## fum1 Fumarate hydratase, mitochondrial, Schizosaccharomyces pombe

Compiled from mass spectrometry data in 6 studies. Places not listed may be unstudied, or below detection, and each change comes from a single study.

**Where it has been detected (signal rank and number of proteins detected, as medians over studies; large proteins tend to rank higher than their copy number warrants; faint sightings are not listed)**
- cultured cells; rank 500 of 1800 (4 studies, 280 to 620)

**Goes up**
- phosphate-free medium for 8 h vs before starvation — Schizosaccharomyces pombe whole-cell lysates — 1.7×
- phosphate-free medium for 12 h vs before starvation — Schizosaccharomyces pombe whole-cell lysates — 1.9×
- phosphate-free medium for 24 h vs before starvation — Schizosaccharomyces pombe whole-cell lysates — 2.6×
- phosphate starvation for 12 h vs phosphate-replete medium — culture medium of Schizosaccharomyces pombe cells grown in defined synthetic medium for 12 h — 2.5× (n=3)